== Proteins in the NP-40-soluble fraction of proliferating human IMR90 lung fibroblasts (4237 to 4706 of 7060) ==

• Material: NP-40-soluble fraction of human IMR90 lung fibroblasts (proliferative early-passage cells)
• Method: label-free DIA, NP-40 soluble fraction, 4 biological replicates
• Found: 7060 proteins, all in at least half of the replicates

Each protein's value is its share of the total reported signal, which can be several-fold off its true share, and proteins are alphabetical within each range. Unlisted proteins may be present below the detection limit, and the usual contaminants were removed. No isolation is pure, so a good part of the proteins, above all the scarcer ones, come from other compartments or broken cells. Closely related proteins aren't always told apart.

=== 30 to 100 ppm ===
Symbol	Protein name
AARS2	Alanine--tRNA ligase, mitochondrial
ACIN1	Apoptotic chromatin condensation inducer in the nucleus
ADAM19	Disintegrin and metalloproteinase domain-containing protein 19
AGO2	Protein argonaute-2
AHCYL2	Adenosylhomocysteinase 3
AIFM2	Ferroptosis suppressor protein 1
ALDH16A1	Aldehyde dehydrogenase family 16 member A1
ALG1	Chitobiosyldiphosphodolichol beta-mannosyltransferase
ALG12	Dol-P-Man:Man(7)GlcNAc(2)-PP-Dol alpha-1,6-mannosyltransferase
ALG2	Alpha-1,3/1,6-mannosyltransferase ALG2
AMD1	S-adenosylmethionine decarboxylase proenzyme
ANAPC1	Anaphase-promoting complex subunit 1
ANKRD52	Serine/threonine-protein phosphatase 6 regulatory ankyrin repeat subunit C
APH1B	Gamma-secretase subunit APH-1B
APPBP2	Amyloid protein-binding protein 2
AQR	RNA helicase aquarius
ARHGEF10	Rho guanine nucleotide exchange factor 10
ARSK	Arylsulfatase K
ATRN	Attractin
ATXN1L	Ataxin-1-like
ATXN2	Ataxin-2
BACE1	Beta-secretase 1
BDKRB1	B1 bradykinin receptor
BNIP3	BCL2/adenovirus E1B 19 kDa protein-interacting protein 3
BORCS6	BLOC-1-related complex subunit 6
BRD4	Bromodomain-containing protein 4
BTBD2	BTB/POZ domain-containing protein 2
C1GALT1	Glycoprotein-N-acetylgalactosamine 3-beta-galactosyltransferase 1
C1orf159	Uncharacterized protein C1orf159
C1R	Complement C1r subcomponent
C2orf49	Ashwin
C7orf25	UPF0415 protein C7orf25
CACUL1	CDK2-associated and cullin domain-containing protein 1
CAMSAP1	Calmodulin-regulated spectrin-associated protein 1
CCNH	Cyclin-H
CCNT2	Cyclin-T2
CD109	CD109 antigen
CDCP1	CUB domain-containing protein 1
CDK5RAP1	Mitochondrial tRNA methylthiotransferase CDK5RAP1
CHAF1B	Chromatin assembly factor 1 subunit B
CHRM2	Muscarinic acetylcholine receptor M2
CHTOP	Chromatin target of PRMT1 protein
CIAO2B	Cytosolic iron-sulfur assembly component 2B
CLDN1	Claudin-1
CLDND1	Claudin domain-containing protein 1
CLEC16A	C-type lectin domain containing 16A
COG4	Conserved oligomeric Golgi complex subunit 4
CPSF3	Cleavage and polyadenylation specificity factor subunit 3
CRNKL1	Crooked neck-like protein 1
CROT	Peroxisomal carnitine O-octanoyltransferase
CRTC1	CREB-regulated transcription coactivator 1
CUTC	Copper homeostasis protein cutC homolog
CUX1	Homeobox protein cut-like 1
CYP27A1	Sterol 26-hydroxylase, mitochondrial
CYP2S1	Cytochrome P450 2S1
DCAF8	DDB1- and CUL4-associated factor 8
DDX23	Probable ATP-dependent RNA helicase DDX23
DDX46	Probable ATP-dependent RNA helicase DDX46
DDX49	Probable ATP-dependent RNA helicase DDX49
DESI1	Desumoylating isopeptidase 1
DHRS11	Dehydrogenase/reductase SDR family member 11
DLGAP5	Disks large-associated protein 5
DNAJC2	DnaJ homolog subfamily C member 2
DNAJC30	DnaJ homolog subfamily C member 30, mitochondrial
DOCK5	Dedicator of cytokinesis protein 5
DOCK7	Dedicator of cytokinesis protein 7
DPH1	2-(3-amino-3-carboxypropyl)histidine synthase subunit 1
DSN1	Kinetochore-associated protein DSN1 homolog
DST	Dystonin
DVL2	Segment polarity protein dishevelled homolog DVL-2
EARS2	Nondiscriminating glutamyl-tRNA synthetase EARS2, mitochondrial
EDC3	Enhancer of mRNA-decapping protein 3
EED	Polycomb protein EED
EFS	Embryonal Fyn-associated substrate
EIF2AK2	Interferon-induced, double-stranded RNA-activated protein kinase
EIF4G3	Eukaryotic translation initiation factor 4 gamma 3
ELMOD2	ELMO domain-containing protein 2
ENTPD5	Nucleoside diphosphate phosphatase ENTPD5
ENTPD6	Ectonucleoside triphosphate diphosphohydrolase 6
ERC1	ELKS/Rab6-interacting/CAST family member 1
ERMP1	Endoplasmic reticulum metallopeptidase 1
EXOC7	Exocyst complex component 7
EXOC8	Exocyst complex component 8
EXT2	Exostosin-2
FAM3A	Protein FAM3A
FBXO7	F-box only protein 7
FCHO2	F-BAR domain only protein 2
FCHSD1	F-BAR and double SH3 domains protein 1
FERRY3	Ferry endosomal RAB5 effector complex subunit 3
FHOD1	FH1/FH2 domain-containing protein 1
FITM2	Acyl-coenzyme A diphosphatase FITM2
FKBP5	Peptidyl-prolyl cis-trans isomerase FKBP5
FLRT2	Leucine-rich repeat transmembrane protein FLRT2
FMNL3	Formin-like protein 3
FN3K	Fructosamine-3-kinase
FOCAD	Focadhesin
FPGS	Folylpolyglutamate synthase, mitochondrial
FPGT	Fucose-1-phosphate guanylyltransferase
FRMD6	FERM domain-containing protein 6
FUCA1	Tissue alpha-L-fucosidase
FUT11	GDP-fucose protein O-fucosyltransferase 4
GALNT10	Polypeptide N-acetylgalactosaminyltransferase 10
GCA	Grancalcin
GCLC	Glutamate--cysteine ligase catalytic subunit
GPAT4	Glycerol-3-phosphate acyltransferase 4
GPC1	Glypican-1
GPKOW	G-patch domain and KOW motifs-containing protein
GSDMD	Gasdermin-D
GTF2E2	Transcription initiation factor IIE subunit beta
GTF3C5	General transcription factor 3C polypeptide 5
H0YIV9	Glutamyl-tRNA(Gln) amidotransferase subunit C, mitochondrial
HECTD3	E3 ubiquitin-protein ligase HECTD3
HFE	Hereditary hemochromatosis protein
HIP1	Huntingtin-interacting protein 1
HMGN3	High mobility group nucleosome-binding domain-containing protein 3
HSCB	Iron-sulfur cluster co-chaperone protein HscB
HSPG2	Basement membrane-specific heparan sulfate proteoglycan core protein
ICAM5	Intercellular adhesion molecule 5
IFNAR2-IL10RB	Interferon alpha/beta receptor 2
IFNGR1	Interferon gamma receptor 1
IGFBP5	Insulin-like growth factor-binding protein 5
INTS13	Integrator complex subunit 13
IPO11	Importin-11
ITM2B	Integral membrane protein 2B
ITPRID2	Protein ITPRID2
ITSN1	Intersectin-1
KDM3B	Lysine-specific demethylase 3B
KHDRBS3	KH domain-containing, RNA-binding, signal transduction-associated protein 3
KIF13A	Kinesin-like protein KIF13A
KIF15	Kinesin-like protein KIF15
KIF4A	Chromosome-associated kinesin KIF4A
KIN	DNA/RNA-binding protein KIN17
KLHDC2	Kelch domain-containing protein 2
KLHDC4	Kelch domain-containing protein 4
KLHL42	Kelch-like protein 42
KRR1	KRR1 small subunit processome component homolog
KTI12	Protein KTI12 homolog
LARP1	La-related protein 1
LARP4	La-related protein 4
LIMD1	LIM domain-containing protein 1
LPGAT1	Acyl-CoA:lysophosphatidylglycerol acyltransferase 1
LPIN1	Phosphatidate phosphatase LPIN1
LRBA	Lipopolysaccharide-responsive and beige-like anchor protein
LRRC32	Transforming growth factor beta activator LRRC32
LSM14B	Protein LSM14 homolog B
LYN	Tyrosine-protein kinase Lyn
LYSMD2	LysM and putative peptidoglycan-binding domain-containing protein 2
MAP4K4	Mitogen-activated protein kinase kinase kinase kinase 4
MCC	Colorectal mutant cancer protein
MCCC2	Methylcrotonoyl-CoA carboxylase beta chain, mitochondrial
MED18	Mediator of RNA polymerase II transcription subunit 18
MED25	Mediator of RNA polymerase II transcription subunit 25
METAP1D	Methionine aminopeptidase 1D, mitochondrial
METTL3	N(6)-adenosine-methyltransferase catalytic subunit METTL3
MFN1	Mitofusin-1
MGAT5	Alpha-1,6-mannosylglycoprotein 6-beta-N-acetylglucosaminyltransferase A
MICAL3	[F-actin]-monooxygenase MICAL3
MIS12	Protein MIS12 homolog
MITD1	MIT domain-containing protein 1
MLLT1	Protein ENL
MLYCD	Malonyl-CoA decarboxylase, mitochondrial
MORC2	ATPase MORC2
MORF4L1	Mortality factor 4-like protein 1
MPV17L2	Mpv17-like protein 2
MRPS14	Small ribosomal subunit protein uS14m
MRPS35	Small ribosomal subunit protein mS35
MRPS5	Small ribosomal subunit protein uS5m
MSI2	RNA-binding protein Musashi homolog 2
MTMR12	Myotubularin-related protein 12
MTRR	Methionine synthase reductase
MTX3	Metaxin-3
MYL6B	Myosin light chain 6B
NACC1	Nucleus accumbens-associated protein 1
NCOA5	Nuclear receptor coactivator 5
NCOR2	Nuclear receptor corepressor 2
NDST1	Bifunctional heparan sulfate N-deacetylase/N-sulfotransferase 1
NDUFA7	NADH dehydrogenase [ubiquinone] 1 alpha subcomplex subunit 7
NDUFAF1	Complex I intermediate-associated protein 30, mitochondrial
NFKB1	Nuclear factor NF-kappa-B p105 subunit
NFYA	Nuclear transcription factor Y subunit alpha
NISCH	Nischarin
NOP2	28S rRNA (cytosine(4447)-C(5))-methyltransferase
NRBP2	Nuclear receptor-binding protein 2
NSMCE3	Non-structural maintenance of chromosomes element 3 homolog
NUMB	Protein numb homolog
NUP107	Nuclear pore complex protein Nup107
OBSL1	Obscurin-like protein 1
ORC2	Origin recognition complex subunit 2
ORC4	Origin recognition complex subunit 4
OSBPL1A	Oxysterol-binding protein-related protein 1
OXNAD1	Oxidoreductase NAD-binding domain-containing protein 1
PACC1	Proton-activated chloride channel
PAMR1	Inactive serine protease PAMR1
PANK4	4'-phosphopantetheine phosphatase
PCID2	PCI domain-containing protein 2
PDHX	Pyruvate dehydrogenase protein X component, mitochondrial
PDK2	[Pyruvate dehydrogenase (acetyl-transferring)] kinase isozyme 2, mitochondrial
PHLDA1	Pleckstrin homology-like domain family A member 1
PIK3R2	Phosphatidylinositol 3-kinase regulatory subunit beta
PKN1	Serine/threonine-protein kinase N1
PLA2G4A	Cytosolic phospholipase A2
PLAT	Tissue-type plasminogen activator
PLCB1	1-phosphatidylinositol 4,5-bisphosphate phosphodiesterase beta-1
PLEKHB2	Pleckstrin homology domain containing B2
PLXNA3	Plexin-A3
PNKD	Probable thioesterase PNKD
POGK	Pogo transposable element with KRAB domain
POLA1	DNA polymerase alpha catalytic subunit
POLD1	DNA polymerase delta catalytic subunit
POLR1A	DNA-directed RNA polymerase I subunit RPA1
PPIP5K2	Inositol hexakisphosphate and diphosphoinositol-pentakisphosphate kinase 2
PRKAB2	5'-AMP-activated protein kinase subunit beta-2
PRPF3	U4/U6 small nuclear ribonucleoprotein Prp3
PRPF6	Pre-mRNA-processing factor 6
PRRC2C	Protein PRRC2C
PSMG4	Proteasome assembly chaperone 4
PSTPIP2	Proline-serine-threonine phosphatase-interacting protein 2
PTGFRN	Prostaglandin F2 receptor negative regulator
PUM3	Pumilio homolog 3
PUS7L	Pseudouridylate synthase PUS7L
QRICH1	Transcriptional regulator QRICH1
QRSL1	Glutamyl-tRNA(Gln) amidotransferase subunit A, mitochondrial
R3HCC1	R3H and coiled-coil domain-containing protein 1
RAD1	Cell cycle checkpoint protein RAD1
RAD50	DNA repair protein RAD50
RANBP9	Ran-binding protein 9
RANGRF	Ran guanine nucleotide release factor
RBM26	RNA-binding protein 26
RBMXL1	RNA binding motif protein, X-linked-like-1
RCCD1	RCC1 domain-containing protein 1
RCOR1	REST corepressor 1
RCOR3	REST corepressor 3
RDH13	Retinol dehydrogenase 13
RFC3	Replication factor C subunit 3
RNF14	E3 ubiquitin-protein ligase RNF14
RNF181	E3 ubiquitin-protein ligase RNF181
RNF214	RING finger protein 214
ROBO1	Roundabout homolog 1
RPS6KA4	Ribosomal protein S6 kinase alpha-4
RPS6KB1	Ribosomal protein S6 kinase beta-1
RSBN1L	Lysine-specific demethylase RSBN1L
RUSF1	RUS family member 1
SAAL1	Protein SAAL1
SART3	Spliceosome associated factor 3, U4/U6 recycling protein
SEMA3A	Semaphorin-3A
SENP8	Sentrin-specific protease 8
SETMAR	Histone-lysine N-methyltransferase SETMAR
SGK3	Serine/threonine-protein kinase Sgk3
SIRPA	Tyrosine-protein phosphatase non-receptor type substrate 1
SKIC3	Superkiller complex protein 3
SLC15A4	Solute carrier family 15 member 4
SLC16A2	Monocarboxylate transporter 8
SLC25A19	Mitochondrial thiamine pyrophosphate carrier
SLC25A22	Mitochondrial glutamate carrier 1
SLC26A2	Sulfate transporter
SLC27A1	Long-chain fatty acid transport protein 1
SLC2A13	Proton myo-inositol cotransporter
SLC30A9	Proton-coupled zinc antiporter SLC30A9, mitochondrial
SLC35A1	CMP-sialic acid transporter
SLC35B3	Adenosine 3'-phospho 5'-phosphosulfate transporter 2
SLC39A10	Zinc transporter ZIP10
SLC4A4	Electrogenic sodium bicarbonate cotransporter 1
SLFN5	Schlafen family member 5
SMARCA1	SWI/SNF-related matrix-associated actin-dependent regulator of chromatin subfamily A member 1
SMARCA4	SWI/SNF-related matrix-associated actin-dependent regulator of chromatin subfamily A member 4
SMARCD1	SWI/SNF-related matrix-associated actin-dependent regulator of chromatin subfamily D member 1
SMARCD3	SWI/SNF-related matrix-associated actin-dependent regulator of chromatin subfamily D member 3
SMTN	Smoothelin
SNX4	Sorting nexin-4
SOCS2	Suppressor of cytokine signaling 2
SPAST	Spastin
SPG7	Mitochondrial inner membrane m-AAA protease component paraplegin
SRFBP1	Serum response factor-binding protein 1
SSH1	Protein phosphatase Slingshot homolog 1
STAG2	Cohesin subunit SA-2
STC2	Stanniocalcin-2
STIM1	Stromal interaction molecule 1
SUFU	Suppressor of fused homolog
SYNJ2	Synaptojanin-2
SZRD1	SUZ RNA-binding domain-containing
TACC1	Transforming acidic coiled-coil-containing protein 1
TACC2	Transforming acidic coiled-coil-containing protein 2
TAF15	TATA-binding protein-associated factor 2N
TAOK3	Serine/threonine-protein kinase TAO3
TBCEL	Tubulin-specific chaperone cofactor E-like protein
TBL3	Transducin beta-like protein 3
TBX2	T-box transcription factor TBX2
TCTN3	Tectonic-3
TDP1	Tyrosyl-DNA phosphodiesterase 1
TDRD7	Tudor domain-containing protein 7
TGFBI	Transforming growth factor-beta-induced protein ig-h3
TGIF1	TGFB induced factor homeobox 1
THRAP3	Thyroid hormone receptor-associated protein 3
TIMM8B	Mitochondrial import inner membrane translocase subunit Tim8 B
TJAP1	Tight junction-associated protein 1
TMEM128	Transmembrane protein 128
TMEM17	Transmembrane protein 17
TMEM223	Transmembrane protein 223
TMEM263	Transmembrane protein 263
TMEM35A	Novel acetylcholine receptor chaperone
TMEM38B	Trimeric intracellular cation channel type B
TOR3A	Torsin-3A
TPX2	Targeting protein for Xklp2
TRAF2	TNF receptor-associated factor 2
TRAFD1	TRAF-type zinc finger domain-containing protein 1
TRAPPC11	Trafficking protein particle complex subunit 11
TRIP11	Thyroid receptor-interacting protein 11
TTC27	Tetratricopeptide repeat protein 27
TTC5	Tetratricopeptide repeat protein 5
TUBG1	Tubulin gamma-1 chain
UBE2Z	Ubiquitin-conjugating enzyme E2 Z
UBE3C	Ubiquitin-protein ligase E3C
UFL1	E3 UFM1-protein ligase 1
USP13	Ubiquitin carboxyl-terminal hydrolase 13
USP19	Ubiquitin carboxyl-terminal hydrolase 19
UTRN	Utrophin
VAMP2	Vesicle-associated membrane protein 2
VANGL1	Vang-like protein 1
VPS18	Vacuolar protein sorting-associated protein 18 homolog
VPS33B	Vacuolar protein sorting-associated protein 33B
VPS4A	Vacuolar protein sorting-associated protein 4A
VPS51	Vacuolar protein sorting-associated protein 51 homolog
VWA8	von Willebrand factor A domain-containing protein 8
WASF3	Actin-binding protein WASF3
WASL	Actin nucleation-promoting factor WASL
WDCP	WD repeat and coiled-coil-containing protein
WDR47	WD repeat-containing protein 47
XAB2	Pre-mRNA-splicing factor SYF1
XRN1	5'-3' exoribonuclease 1
YEATS4	YEATS domain-containing protein 4
ZC3H11A	Zinc finger CCCH domain-containing protein 11A
ZC3HC1	Zinc finger C3HC-type protein 1
ZDHHC8	Palmitoyltransferase ZDHHC8
ZNF346	Zinc finger protein 346

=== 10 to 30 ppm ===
Symbol	Protein
ABHD4	(Lyso)-N-acylphosphatidylethanolamine lipase
ACBD5	Acyl-CoA-binding domain-containing protein 5
ACTR5	Actin-related protein 5
AGPAT3	1-acyl-sn-glycerol-3-phosphate acyltransferase gamma
AGPAT5	1-acyl-sn-glycerol-3-phosphate acyltransferase epsilon
ALDH6A1	Methylmalonate-semialdehyde/malonate-semialdehyde dehydrogenase [acylating], mitochondrial
ALG8	Dolichyl pyrophosphate Glc1Man9GlcNAc2 alpha-1,3-glucosyltransferase
ALG9	Alpha-1,2-mannosyltransferase ALG9
AMZ2	Archaemetzincin-2
ANKRD28	Serine/threonine-protein phosphatase 6 regulatory ankyrin repeat subunit A
ANO1	Anoctamin-1
ARHGAP12	Rho GTPase-activating protein 12
ARMCX2	Armadillo repeat-containing X-linked protein 2
AUP1	Lipid droplet-regulating VLDL assembly factor AUP1
AURKB	Aurora kinase B
BCHE	Cholinesterase
BCKDHB	2-oxoisovalerate dehydrogenase subunit beta, mitochondrial
C17orf75	Protein Njmu-R1
C8orf33	UPF0488 protein C8orf33
CAB39L	Calcium-binding protein 39-like
CALB2	Calretinin
CAMKK2	Calcium/calmodulin-dependent protein kinase kinase 2
CCDC85C	Coiled-coil domain-containing protein 85C
CDC20	Cell division cycle protein 20 homolog
CDK19	Cyclin-dependent kinase 19
CHEK2	Serine/threonine-protein kinase Chk2
CHPF2	Chondroitin sulfate glucuronyltransferase
CLASP1	CLIP-associating protein 1
CNOT2	CCR4-NOT transcription complex subunit 2
CNOT4	CCR4-NOT transcription complex subunit 4
CPSF2	Cleavage and polyadenylation specificity factor subunit 2
DDX20	Probable ATP-dependent RNA helicase DDX20
DENND1A	DENN domain-containing protein 1A
DENND4C	DENN domain-containing protein 4C
DKC1	H/ACA ribonucleoprotein complex subunit DKC1
DMAP1	DNA methyltransferase 1-associated protein 1
DNAJB14	DnaJ homolog subfamily B member 14
DNAJC16	DnaJ homolog subfamily C member 16
DOCK1	Dedicator of cytokinesis protein 1
DSEL	Dermatan-sulfate epimerase-like protein
EDEM2	ER degradation-enhancing alpha-mannosidase-like protein 2
EFCAB14	EF-hand calcium-binding domain-containing protein 14
EIF2A	Eukaryotic translation initiation factor 2A
EIF2B4	Translation initiation factor eIF2B subunit delta
EML3	Echinoderm microtubule-associated protein-like 3
ERCC6L	DNA excision repair protein ERCC-6-like
ETS1	Protein C-ets-1
EXOC3	Exocyst complex component 3
EXOC6B	Exocyst complex component 6B
EXT1	Exostosin-1
FAM234A	Protein FAM234A
FBXO3	F-box only protein 3
FDX2	Ferredoxin-2, mitochondrial
FNBP1L	Formin-binding protein 1-like
FRMD8	FERM domain-containing protein 8
GCC2	GRIP and coiled-coil domain-containing protein 2
GEMIN5	Gem-associated protein 5
GTF2F1	General transcription factor IIF subunit 1
GTF3C4	General transcription factor 3C polypeptide 4
HDAC6	Protein deacetylase HDAC6
HSPB8	Heat shock protein beta-8
IFITM3	Interferon induced transmembrane protein 3
IRF3	Interferon regulatory factor 3
KCTD9	BTB/POZ domain-containing protein KCTD9
KIF3A	Kinesin-like protein KIF3A
KSR1	Kinase suppressor of Ras 1
LCMT1	Leucine carboxyl methyltransferase 1
LIG3	DNA ligase 3
LIN7A	Protein lin-7 homolog A
LSG1	Large subunit GTPase 1 homolog
LSM14A	Protein LSM14 homolog A
MAN1B1	Endoplasmic reticulum mannosyl-oligosaccharide 1,2-alpha-mannosidase
MCEE	Methylmalonyl-CoA epimerase, mitochondrial
MEX3D	RNA-binding protein MEX3D
MICU2	Calcium uptake protein 2, mitochondrial
MID1	E3 ubiquitin-protein ligase Midline-1
MRPL55	Large ribosomal subunit protein mL55
MTHFR	Methylenetetrahydrofolate reductase (NADPH)
MYBBP1A	Myb-binding protein 1A
NAGLU	Alpha-N-acetylglucosaminidase
NMI	N-myc-interactor
NMT2	Glycylpeptide N-tetradecanoyltransferase 2
NOL11	Nucleolar protein 11
NR3C1	Glucocorticoid receptor
NUP153	Nuclear pore complex protein Nup153
NUP88	Nuclear pore complex protein Nup88
OSCP1	Protein OSCP1
PAAT	ATPase PAAT
PALS1	Protein PALS1
PARP4	Protein mono-ADP-ribosyltransferase PARP4
PCYOX1L	Prenylcysteine oxidase 1-like
POLD2	DNA polymerase delta subunit 2
POLR1B	DNA-directed RNA polymerase I subunit RPA2
POLR2A	DNA-directed RNA polymerase II subunit RPB1
POLR2B	DNA-directed RNA polymerase II subunit RPB2
PRPF39	Pre-mRNA-processing factor 39
PTP4A1	Protein tyrosine phosphatase type IVA 1
RALBP1	RalA-binding protein 1
RANBP6	Ran-binding protein 6
RBM22	Pre-mRNA-splicing factor RBM22
RBM27	RNA-binding protein 27
RBSN	Rabenosyn-5
REEP6	Receptor expression-enhancing protein 6
RNF13	E3 ubiquitin-protein ligase RNF13
SART1	U4/U6.U5 tri-snRNP-associated protein 1
SIN3A	Paired amphipathic helix protein Sin3a
SIRT6	NAD-dependent protein deacylase sirtuin-6
SLC35D1	Nucleotide sugar transporter SLC35D1
SLX9	Ribosome biogenesis protein SLX9 homolog
SMAD3	Mothers against decapentaplegic homolog 3
SMARCC1	SWI/SNF complex subunit SMARCC1
SMIM11	Small integral membrane protein 11
SPDL1	Protein Spindly
STK25	Serine/threonine-protein kinase 25
SUPV3L1	ATP-dependent RNA helicase SUPV3L1, mitochondrial
TIMM10	Mitochondrial import inner membrane translocase subunit Tim10
TIMM23	Mitochondrial import inner membrane translocase subunit Tim23
TLN2	Talin-2
TMEM186	Transmembrane protein 186
TMEM41A	Transmembrane protein 41A
TMEM98	Transmembrane protein 98
TNS1	Tensin-1
TRADD	Tumor necrosis factor receptor type 1-associated DEATH domain protein
TRIM44	Tripartite motif-containing protein 44
TRIOBP	TRIO and F-actin-binding protein
TTC19	Tetratricopeptide repeat protein 19, mitochondrial
TYW5	tRNA wybutosine-synthesizing protein 5
UPF2	Regulator of nonsense transcripts 2
URGCP	Up-regulator of cell proliferation
VEZT	Vezatin
VPS16	Vacuolar protein sorting-associated protein 16 homolog
WDR62	WD repeat-containing protein 62
YLPM1	YLP motif-containing protein 1
ZFAND1	AN1-type zinc finger protein 1
ZFP36L2	mRNA decay activator protein ZFP36L2
ZNF787	Zinc finger protein 787